TUBA4A (Tubulin alpha chain), Sus scrofa

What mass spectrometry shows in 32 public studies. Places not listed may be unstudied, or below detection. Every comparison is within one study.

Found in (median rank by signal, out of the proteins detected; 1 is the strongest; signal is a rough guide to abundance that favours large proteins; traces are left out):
  ileum	rank 25 of 3300 (1 study)
  stomach pylorus	rank 29 of 3000 (1 study)
  stomach fundus	rank 34 of 2400 (1 study)
  caudate nucleus	rank 50 of 5100 (1 study)
  left atrium	rank 57 of 5200 (1 study)
  cecum	rank 49 of 3500 (1 study)
  cerebral cortex	rank 56 of 4600 (1 study)
  right atrium	rank 65 of 5200 (1 study)
  distal colon	rank 57 of 3200 (1 study)
  right ventricle	rank 75 of 5000 (1 study)
  left ventricle	rank 78 of 5000 (1 study)
  pituitary gland	rank 89 of 6400 (1 study)
  duodenum	rank 77 of 3500 (1 study)
  jejunum	rank 77 of 3500 (1 study)
  heart	rank 67 of 2400 (1 study)
  longissimus dorsi muscle	rank 100 of 5100 (1 study)
  proximal colon	rank 91 of 3500 (1 study)
  pancreas	rank 160 of 6500 (2 studies, 19 to 300)
  lung	rank 190 of 4600 (1 study)
  pancreatic ductal organoids	rank 250 of 8300 (1 study)
  heart	rank 110 of 1400 (1 study)
  skeletal muscle	rank 230 of 1900 (2 studies, 180 to 270)
  blood plasma	rank 190 of 1000 (1 study)
  kidney	rank 490 of 3300 (1 study)
  vocal fold	rank 370 of 1600 (1 study)
  peripheral blood mononuclear cells	rank 530 of 2800 (1 study)
  liver	rank 610 of 3700 (2 studies, 400 to 820)
  fermented sausage (Sus scrofa with Lactococcus lactis)	rank 450 of 1900 (1 study)
  skeletal muscle	rank 300 of 780 (1 study)
  heart left ventricle	rank 640 of 3500 (1 study)
  lung	rank 760 of 4200 (2 studies, 25 to 1500)
  small intestine submucosa	rank 490 of 1300 (1 study)
  breast	rank 640 of 2200 (1 study)
  endometrium	rank 1300 of 5100 (1 study)
  airway leukocytes	rank 960 of 2400 (1 study)
  artery	rank 940 of 2100 (1 study)
  lung upper lobe	rank 1200 of 2900 (1 study)
  lung lower lobe	rank 1300 of 3200 (1 study)
  granulosa cells	rank 1900 of 3100 (1 study)

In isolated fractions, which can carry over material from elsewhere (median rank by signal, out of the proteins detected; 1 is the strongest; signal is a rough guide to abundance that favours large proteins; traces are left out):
  kidney, cytosol	rank 75 of 1600 (1 study)
  liver, microsomes	rank 85 of 1600 (1 study)
  liver, microsomes	rank 91 of 1800 (1 study)
  heart, extracellular matrix	rank 67 of 530 (1 study)
  gastric parietal cells, tubulovesicles	rank 370 of 2400 (1 study)
  gastric parietal cells, stimulation-associated vesicles	rank 430 of 2400 (1 study)
  liver, cytosol	rank 320 of 1300 (1 study)
  breast, decellularized extracellular matrix	rank 340 of 1300 (1 study)